**Ikzf4, Zinc finger protein Eos, Mus musculus**

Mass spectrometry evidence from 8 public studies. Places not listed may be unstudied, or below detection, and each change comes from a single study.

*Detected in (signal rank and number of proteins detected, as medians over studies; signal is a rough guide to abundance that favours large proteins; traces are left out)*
Th17 cells — #2400 of 6000 (1 study)
Th2 cells — #2700 of 7100 (1 study)
induced regulatory T cells — #2100 of 3800 (1 study)
sublingual gland — #2300 of 3900 (1 study)
NIH-3T3 cells — #3700 of 5700 (1 study)
T cells — #4900 of 7400 (1 study)
lymph node T cells — #4800 of 7000 (1 study)

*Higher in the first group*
FOXK1 overexpression vs empty vector, both activated with CD3/CD28 for 48 h, in primary CD4+ T cells from mice transduced with a Foxk1 vector vs primary CD4+ T cells from mice transduced with an empty vector: 1.8x (n=4)